## Head lipids of Drosophila melanogaster tweety (tty) mutants compared with wild-type flies

Tweety (tty) is the fruit fly ortholog of human TTYH1, a membrane protein expressed mainly in the brain whose structure suggests a role in moving membrane lipids. Heads from one-week-old male and female flies carrying the tty MI12269 transposon insertion allele were compared with heads from w1118 wild-type flies. Lipid extracts were analysed by reversed-phase LC-MS/MS in positive ion mode.

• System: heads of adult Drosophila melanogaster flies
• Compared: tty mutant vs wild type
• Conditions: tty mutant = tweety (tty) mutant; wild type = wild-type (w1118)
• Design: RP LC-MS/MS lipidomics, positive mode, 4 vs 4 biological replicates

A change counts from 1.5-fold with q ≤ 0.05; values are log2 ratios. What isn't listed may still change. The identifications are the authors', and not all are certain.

Of 87 compounds compared, none was higher and 1 lower in “tty mutant” than in “wild type”.

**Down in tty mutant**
PG 16:0_18:1: -1.6, 4/4 agree.

Phosphatidylglycerol 16:0_18:1 is lower in the mutant heads. The control is a standard laboratory strain rather than a matched sibling line, so differences in genetic background could contribute.